Title: Zymomonas mobilis pnp (Polyribonucleotide nucleotidyltransferase) [Q5NQ32]

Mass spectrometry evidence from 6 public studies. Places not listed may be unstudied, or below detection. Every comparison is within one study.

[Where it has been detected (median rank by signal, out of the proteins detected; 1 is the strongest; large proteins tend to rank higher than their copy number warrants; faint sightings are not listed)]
• cultured cells; rank 36 of 1500 (6 studies, 22 to 55)

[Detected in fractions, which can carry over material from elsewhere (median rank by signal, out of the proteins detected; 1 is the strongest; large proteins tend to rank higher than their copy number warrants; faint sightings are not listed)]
• cultured cells, culture medium; rank 81 of 1200 (1 study)

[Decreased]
• cell pellets of Zymomonas mobilis ZM4 expressing Caulobacter crescentus glycosyl hydrolase GH3 | cellobiose-adapted growth vs glucose growth | 1.7× (n=3)